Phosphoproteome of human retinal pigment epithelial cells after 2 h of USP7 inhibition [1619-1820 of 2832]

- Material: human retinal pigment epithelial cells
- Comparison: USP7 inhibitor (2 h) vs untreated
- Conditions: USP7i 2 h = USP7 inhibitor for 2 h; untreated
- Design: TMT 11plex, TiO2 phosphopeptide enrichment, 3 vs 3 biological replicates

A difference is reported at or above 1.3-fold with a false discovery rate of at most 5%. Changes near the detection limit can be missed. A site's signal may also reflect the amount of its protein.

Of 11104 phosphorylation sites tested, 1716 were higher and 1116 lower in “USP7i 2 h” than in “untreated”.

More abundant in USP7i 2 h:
gene name,site,accession,description,fold change,same direction in
NPM1,T199,P06748,Nucleophosmin,1.6-fold,3/3
DDX5,S519,P17844,Probable ATP-dependent RNA helicase DDX5,1.6-fold,3/3
SYNRG,T1100,Q9UMZ2,Synergin gamma,1.6-fold,3/3
RAB34,S241,Q9BZG1,Ras-related protein Rab-34,1.6-fold,3/3
SLK,S372,Q9H2G2,STE20-like serine/threonine-protein kinase,1.6-fold,3/3
FAM114A2,S146,Q9NRY5,Protein FAM114A2,1.6-fold,3/3
HUWE1,T2889,Q7Z6Z7,E3 ubiquitin-protein ligase HUWE1,1.6-fold,3/3
TSC1,S505,Q92574,Hamartin,1.6-fold,3/3
KIN,S238,O60870,DNA/RNA-binding protein KIN17,1.6-fold,3/3
HNRNPA0,S188,Q13151,Heterogeneous nuclear ribonucleoprotein A0,1.6-fold,3/3
REPS1,S273,Q96D71,RalBP1-associated Eps domain-containing protein 1,1.6-fold,3/3
SUMO3/SUMO4/SUMO2,S27,P55854,Small ubiquitin-related modifier 3,1.6-fold,3/3
VIM,T35,P08670,Vimentin,1.6-fold,3/3
TCEA1,S57,P23193,Transcription elongation factor A protein 1,1.6-fold,3/3
TANK,S117,Q92844,TRAF family member-associated NF-kappa-B activator,1.6-fold,3/3
DPYSL2,T514,Q16555,Dihydropyrimidinase-related protein 2,1.6-fold,3/3
DYNC1H1,T3081,Q14204,Cytoplasmic dynein 1 heavy chain 1,1.6-fold,3/3
TMEM237,S106,Q96Q45,Transmembrane protein 237,1.6-fold,3/3
DNAJC9,S109,Q8WXX5,DnaJ homolog subfamily C member 9,1.6-fold,3/3
NUP107,S11,P57740,Nuclear pore complex protein Nup107,1.6-fold,3/3
PAWR,S231,Q96IZ0,PRKC apoptosis WT1 regulator protein,1.6-fold,3/3
KIF22,S562,Q14807,Kinesin-like protein KIF22,1.6-fold,3/3
THRAP3,S240,Q9Y2W1,Thyroid hormone receptor-associated protein 3,1.6-fold,3/3
KLC2,S557,Q9H0B6,Kinesin light chain 2,1.6-fold,3/3
MYH9,S1808,P35579,Myosin-9,1.6-fold,3/3
RPL19,S13,P84098,Large ribosomal subunit protein eL19,1.6-fold,3/3
STRN,S229,O43815,Striatin,1.6-fold,3/3
NEMF,S798,O60524,Ribosome quality control complex subunit NEMF,1.6-fold,3/3
ERC1,T38,Q8IUD2,ELKS/Rab6-interacting/CAST family member 1,1.6-fold,3/3
RBMX/RBMXL1,S251,P38159,"RNA-binding motif protein, X chromosome",1.6-fold,3/3
MAP1B,S1512,P46821,Microtubule-associated protein 1B,1.6-fold,3/3
LMO7,S991,Q8WWI1,LIM domain only protein 7,1.6-fold,3/3
PHLDB1,S404,Q86UU1,Pleckstrin homology-like domain family B member 1,1.6-fold,3/3
CUL4A,S10,Q13619,Cullin-4A,1.6-fold,3/3
INCENP,S142,Q9NQS7,Inner centromere protein,1.6-fold,3/3
PKP2,S878,Q99959,Plakophilin-2,1.6-fold,3/3
DCP1A,S525,Q9NPI6,mRNA-decapping enzyme 1A,1.6-fold,3/3
CCDC124,S141,Q96CT7,Coiled-coil domain-containing protein 124,1.6-fold,3/3
NCL,S580,P19338,Nucleolin,1.6-fold,3/3
FHOD1,S523,Q9Y613,FH1/FH2 domain-containing protein 1,1.6-fold,3/3
PHC2,S701 and/or S704,Q8IXK0,Polyhomeotic-like protein 2,1.6-fold,3/3
RFC1,S190,P35251,Replication factor C subunit 1,1.6-fold,3/3
BAG3,S275,O95817,BAG family molecular chaperone regulator 3,1.6-fold,3/3
PDAP1,T18,Q13442,28 kDa heat- and acid-stable phosphoprotein,1.6-fold,3/3
SPECC1L,S868,Q69YQ0,Cytospin-A,1.6-fold,3/3
TBC1D9,S471,Q6ZT07,TBC1 domain family member 9,1.6-fold,3/3
EZR,T332,P15311,Ezrin,1.6-fold,3/3
LRCH3,S516,Q96II8,DISP complex protein LRCH3,1.6-fold,3/3
CCDC9B,S387,Q6ZUT6,Coiled-coil domain-containing protein 9B,1.6-fold,3/3
EIF4B,S207,P23588,Eukaryotic translation initiation factor 4B,1.6-fold,3/3
FASN,T2204,P49327,Fatty acid synthase,1.6-fold,3/3
EXOC8,S35,Q8IYI6,Exocyst complex component 8,1.6-fold,3/3
UBAP2,S254,Q5T6F2,Ubiquitin-associated protein 2,1.6-fold,3/3
DSN1,S125,Q9H410,Kinetochore-associated protein DSN1 homolog,1.6-fold,3/3
TGFB1I1,S137,O43294,Transforming growth factor beta-1-induced transcript 1 protein,1.6-fold,3/3
HNRNPA1/HNRNPA1L2,S95,P09651,Heterogeneous nuclear ribonucleoprotein A1,1.6-fold,3/3
PALM2AKAP2,S443,Q9Y2D5,PALM2-AKAP2 fusion protein,1.6-fold,3/3
SMTN,S729,P53814,Smoothelin,1.6-fold,3/3
CEP170,S994,Q5SW79,Centrosomal protein of 170 kDa,1.6-fold,3/3
EDC4,S914,Q6P2E9,Enhancer of mRNA-decapping protein 4,1.6-fold,3/3
DBNL,S232,Q9UJU6,Drebrin-like protein,1.6-fold,3/3
CTNND1,T310,O60716,Catenin delta-1,1.6-fold,3/3
NFIB,S328,O00712,Nuclear factor 1 B-type,1.6-fold,3/3
FAM98A,S285,Q8NCA5,Protein FAM98A,1.6-fold,3/3
KRT8,S253,P05787,"Keratin, type II cytoskeletal 8",1.6-fold,3/3
RPRD2,S614,Q5VT52,Regulation of nuclear pre-mRNA domain-containing protein 2,1.6-fold,3/3
TP53BP1,S993,Q12888,TP53-binding protein 1,1.6-fold,3/3
SLC16A1,S220,P53985,Monocarboxylate transporter 1,1.6-fold,3/3
LRCH3,S415,Q96II8,DISP complex protein LRCH3,1.6-fold,3/3
OGFR,S403,Q9NZT2,Opioid growth factor receptor,1.6-fold,3/3
AHNAK,S1068,Q09666,Neuroblast differentiation-associated protein AHNAK,1.6-fold,3/3
ARHGAP29,S1185,Q52LW3,Rho GTPase-activating protein 29,1.6-fold,3/3
PIK3C2A,S259,O00443,Phosphatidylinositol 4-phosphate 3-kinase C2 domain-containing subunit alpha,1.6-fold,3/3
RSRC1,S5 and/or T8,Q96IZ7,Serine/Arginine-related protein 53,1.6-fold,3/3
EPS8L2,S459,Q9H6S3,Epidermal growth factor receptor kinase substrate 8-like protein 2,1.6-fold,3/3
PDS5A,T1208,Q29RF7,Sister chromatid cohesion protein PDS5 homolog A,1.6-fold,3/3
IRF2BP1,S125,Q8IU81,Interferon regulatory factor 2-binding protein 1,1.6-fold,3/3
KTI12,S184,Q96EK9,Protein KTI12 homolog,1.6-fold,3/3
NUDC,S97,Q9Y266,Nuclear migration protein nudC,1.6-fold,3/3
POGZ,S746,Q7Z3K3,Pogo transposable element with ZNF domain,1.6-fold,3/3
VPS13B,S1263,Q7Z7G8,Intermembrane lipid transfer protein VPS13B,1.6-fold,3/3
HNRNPA2B1,S236,P22626,Heterogeneous nuclear ribonucleoproteins A2/B1,1.6-fold,3/3
KMT2A,S3659,Q03164,Histone-lysine N-methyltransferase 2A,1.6-fold,3/3
AFDN,S181,P55196,Afadin,1.6-fold,3/3
SSH1,S441,Q8WYL5,Protein phosphatase Slingshot homolog 1,1.6-fold,3/3
SLC4A1AP,S460,Q9BWU0,Kanadaptin,1.6-fold,3/3
KRT8,S15,P05787,"Keratin, type II cytoskeletal 8",1.6-fold,3/3
NAV1,S954,Q8NEY1,Neuron navigator 1,1.6-fold,3/3
SMARCAD1,S79,Q9H4L7,SWI/SNF-related matrix-associated actin-dependent regulator of chromatin subfamily A containing DEAD/H box 1,1.6-fold,3/3
EP400,S1732,Q96L91,E1A-binding protein p400,1.6-fold,3/3
ZNF687,T377,Q8N1G0,Zinc finger protein 687,1.6-fold,3/3
FRMD4A,S714,Q9P2Q2,FERM domain-containing protein 4A,1.6-fold,3/3
RPS6KA4,S745,O75676,Ribosomal protein S6 kinase alpha-4,1.6-fold,3/3
NUP188,S1717,Q5SRE5,Nucleoporin NUP188,1.6-fold,3/3
PSMD11,S14,O00231,26S proteasome non-ATPase regulatory subunit 11,1.6-fold,3/3
DOK1,S291,Q99704,Docking protein 1,1.5-fold,3/3
PHLDB1,S334,Q86UU1,Pleckstrin homology-like domain family B member 1,1.5-fold,3/3
FAM171A1,S525,Q5VUB5,Protein FAM171A1,1.5-fold,3/3
CRYBG3,S135,Q68DQ2,Very large A-kinase anchor protein,1.5-fold,3/3
AHNAK,S93,Q09666,Neuroblast differentiation-associated protein AHNAK,1.5-fold,3/3
PRKDC,T2609,P78527,DNA-dependent protein kinase catalytic subunit,1.5-fold,3/3

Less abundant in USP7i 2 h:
gene,site,accession,protein name,fold change,same direction in
SKIC2,S245,Q15477,Superkiller complex protein 2,1.4-fold,3/3
TCOF1,S375,Q13428,Treacle protein,1.4-fold,3/3
NAP1L4,S5,Q99733,Nucleosome assembly protein 1-like 4,1.4-fold,3/3
HUWE1,S1395,Q7Z6Z7,E3 ubiquitin-protein ligase HUWE1,1.4-fold,3/3
ITPRID2,S644,P28290,Protein ITPRID2,1.4-fold,3/3
CLCN7,S61,P51798,H(+)/Cl(-) exchange transporter 7,1.4-fold,3/3
TRIP10,S304,Q15642,Cdc42-interacting protein 4,1.4-fold,3/3
CCDC86,S113,Q9H6F5,Coiled-coil domain-containing protein 86,1.4-fold,3/3
PRKAA1,S508,Q13131,5'-AMP-activated protein kinase catalytic subunit alpha-1,1.4-fold,3/3
SPEN,S1287,Q96T58,Msx2-interacting protein,1.4-fold,3/3
MIGA2,S111,Q7L4E1,Mitoguardin 2,1.4-fold,3/3
CDC6,S45,Q99741,Cell division control protein 6 homolog,1.4-fold,3/3
CTU2,S508,Q2VPK5,Cytoplasmic tRNA 2-thiolation protein 2,1.4-fold,3/3
THRAP3,T918,Q9Y2W1,Thyroid hormone receptor-associated protein 3,1.4-fold,3/3
GALNT7,S103,Q86SF2,N-acetylgalactosaminyltransferase 7,1.4-fold,3/3
MCM4,S120,P33991,DNA replication licensing factor MCM4,1.4-fold,3/3
TRERF1,S491,Q96PN7,Transcriptional-regulating factor 1,1.4-fold,3/3
PHRF1,S1371,Q9P1Y6,PHD and RING finger domain-containing protein 1,1.4-fold,3/3
H1-4,T146,P10412,Histone H1.4,1.4-fold,3/3
RUNX1,S21,Q01196,Runt-related transcription factor 1,1.4-fold,3/3
CSNK1E,S363,P49674,Casein kinase I isoform epsilon,1.4-fold,3/3
RANGAP1,T436,P46060,Ran GTPase-activating protein 1,1.4-fold,3/3
WDR44,S262,Q5JSH3,WD repeat-containing protein 44,1.4-fold,3/3
CBR1,S151,P16152,Carbonyl reductase [NADPH] 1,1.4-fold,3/3
MECP2,S229,P51608,Methyl-CpG-binding protein 2,1.4-fold,3/3
HUWE1,S1084,Q7Z6Z7,E3 ubiquitin-protein ligase HUWE1,1.4-fold,3/3
SIPA1L1,S1255,O43166,Signal-induced proliferation-associated 1-like protein 1,1.4-fold,3/3
SPINDOC,S251,Q9BUA3,Spindlin interactor and repressor of chromatin-binding protein,1.4-fold,3/3
TCOF1,T1466,Q13428,Treacle protein,1.4-fold,3/3
H1-2,T31,P16403,Histone H1.2,1.4-fold,3/3
FERMT2,S666,Q96AC1,Fermitin family homolog 2,1.4-fold,3/3
GLYR1,S122,Q49A26,Cytokine-like nuclear factor N-PAC,1.4-fold,3/3
ERBB2,S1083,P04626,Receptor tyrosine-protein kinase erbB-2,1.4-fold,3/3
FHOD1,S367,Q9Y613,FH1/FH2 domain-containing protein 1,1.4-fold,3/3
MDC1,S780,Q14676,Mediator of DNA damage checkpoint protein 1,1.4-fold,3/3
ADAM9,T761,Q13443,Disintegrin and metalloproteinase domain-containing protein 9,1.4-fold,3/3
STAMBPL1,S242,Q96FJ0,AMSH-like protease,1.4-fold,3/3
NDEL1,S194,Q9GZM8,Nuclear distribution protein nudE-like 1,1.4-fold,3/3
SMARCA5,S66,O60264,SWI/SNF-related matrix-associated actin-dependent regulator of chromatin subfamily A member 5,1.4-fold,3/3
CROCC2,T886 and/or S888 and/or T890,H7BZ55,Ciliary rootlet coiled-coil protein 2,1.4-fold,3/3
CEP131,S381,Q9UPN4,Centrosomal protein of 131 kDa,1.4-fold,3/3
ASXL2,S156,Q76L83,Putative Polycomb group protein ASXL2,1.4-fold,3/3
SRRM2,S1462,Q9UQ35,Serine/arginine repetitive matrix protein 2,1.4-fold,3/3
ACBD5,S196 and/or S200,Q5T8D3,Acyl-CoA-binding domain-containing protein 5,1.4-fold,3/3
TNKS1BP1,S672,Q9C0C2,182 kDa tankyrase-1-binding protein,1.4-fold,3/3
SLBP,S23,Q14493,Histone RNA hairpin-binding protein,1.4-fold,3/3
ARFGEF2,S1511,Q9Y6D5,Brefeldin A-inhibited guanine nucleotide-exchange protein 2,1.4-fold,3/3
SRRM2,T1043,Q9UQ35,Serine/arginine repetitive matrix protein 2,1.4-fold,3/3
DLGAP4,S763,Q9Y2H0,Disks large-associated protein 4,1.4-fold,3/3
NUMB,S438,P49757,Protein numb homolog,1.4-fold,3/3
PHF10,S50,Q8WUB8,PHD finger protein 10,1.4-fold,3/3
DYNC1LI2,S194,O43237,Cytoplasmic dynein 1 light intermediate chain 2,1.4-fold,3/3
MECP2,T228,P51608,Methyl-CpG-binding protein 2,1.4-fold,3/3
HASPIN,S147,Q8TF76,Serine/threonine-protein kinase haspin,1.4-fold,3/3
FLNA,S2284,P21333,Filamin-A,1.4-fold,3/3
SRRM2,S1561,Q9UQ35,Serine/arginine repetitive matrix protein 2,1.4-fold,3/3
EPB41L3,S760 and/or T761,Q9Y2J2,Band 4.1-like protein 3,1.4-fold,3/3
DNAJB6,S277,O75190,DnaJ homolog subfamily B member 6,1.4-fold,3/3
HIRIP3,S142,Q9BW71,HIRA-interacting protein 3,1.4-fold,3/3
ATXN2,T741,Q99700,Ataxin-2,1.4-fold,3/3
PML,S36,P29590,Protein PML,1.4-fold,3/3
H1-10,S31,Q92522,Histone H1.10,1.4-fold,3/3
DHX29,S200,Q7Z478,ATP-dependent RNA helicase DHX29,1.4-fold,3/3
TAF15,S228,Q92804,TATA-binding protein-associated factor 2N,1.4-fold,3/3
SRSF10,S256 and/or S259,O75494,Serine/arginine-rich splicing factor 10,1.4-fold,3/3
TCOF1,S1257,Q13428,Treacle protein,1.4-fold,3/3
YEATS2,S118,Q9ULM3,YEATS domain-containing protein 2,1.4-fold,3/3
EIF4B,S422,P23588,Eukaryotic translation initiation factor 4B,1.4-fold,3/3
HNRNPM,S637,P52272,Heterogeneous nuclear ribonucleoprotein M,1.4-fold,3/3
AKAP13,S983,Q12802,A-kinase anchor protein 13,1.4-fold,3/3
RAB3GAP1,S5,Q15042,Rab3 GTPase-activating protein catalytic subunit,1.4-fold,3/3
MYCBP2,S3505,O75592,E3 ubiquitin-protein ligase MYCBP2,1.4-fold,3/3
AKAP1,S445,Q92667,"A-kinase anchor protein 1, mitochondrial",1.4-fold,3/3
SHCBP1,S42,Q8NEM2,SHC SH2 domain-binding protein 1,1.4-fold,3/3
SORT1,S825,Q99523,Sortilin,1.4-fold,3/3
PRP4K,S257,Q13523,Serine/threonine-protein kinase PRP4 homolog,1.4-fold,3/3
NSD3,T583,Q9BZ95,Histone-lysine N-methyltransferase NSD3,1.4-fold,3/3
NAP1L4,S7,Q99733,Nucleosome assembly protein 1-like 4,1.4-fold,3/3
SURF6,S138,O75683,Surfeit locus protein 6,1.4-fold,3/3
UBAP2L,S356,Q14157,Ubiquitin-associated protein 2-like,1.4-fold,3/3
UBTF,S389,P17480,Nucleolar transcription factor 1,1.4-fold,3/3
EIF2S2,T322,P20042,Eukaryotic translation initiation factor 2 subunit 2,1.4-fold,3/3
TRA2B,S26,P62995,Transformer-2 protein homolog beta,1.4-fold,3/3
TSC22D4,T229,Q9Y3Q8,TSC22 domain family protein 4,1.4-fold,3/3
ACIN1,S243,Q9UKV3,Apoptotic chromatin condensation inducer in the nucleus,1.4-fold,3/3
BCLAF1,S177,Q9NYF8,Bcl-2-associated transcription factor 1,1.4-fold,3/3
SPEN,S1006,Q96T58,Msx2-interacting protein,1.4-fold,3/3
PDCD11,S1498,Q14690,Protein RRP5 homolog,1.4-fold,3/3
SAFB,S555 and/or S557,Q15424,Scaffold attachment factor B1,1.4-fold,3/3
SRRM2,S838,Q9UQ35,Serine/arginine repetitive matrix protein 2,1.4-fold,3/3
SRRM2,S994,Q9UQ35,Serine/arginine repetitive matrix protein 2,1.4-fold,3/3
SCAF1,S965,Q9H7N4,"Splicing factor, arginine/serine-rich 19",1.4-fold,3/3
PLEC,S3116,Q15149,Plectin,1.4-fold,3/3
TOP1,S10,P11387,DNA topoisomerase 1,1.4-fold,3/3
TRPS1,S1066,Q9UHF7,Zinc finger transcription factor Trps1,1.4-fold,3/3
TMEM214,T97,Q6NUQ4,Transmembrane protein 214,1.4-fold,3/3
SRSF9,Y214,Q13242,Serine/arginine-rich splicing factor 9,1.4-fold,3/3
TAF15,S226,Q92804,TATA-binding protein-associated factor 2N,1.4-fold,3/3
STK17A,S28,Q9UEE5,Serine/threonine-protein kinase 17A,1.4-fold,3/3
SART3,T3,Q15020,"Spliceosome associated factor 3, U4/U6 recycling protein",1.4-fold,3/3
ANK2,S3845,Q01484,Ankyrin-2,1.4-fold,3/3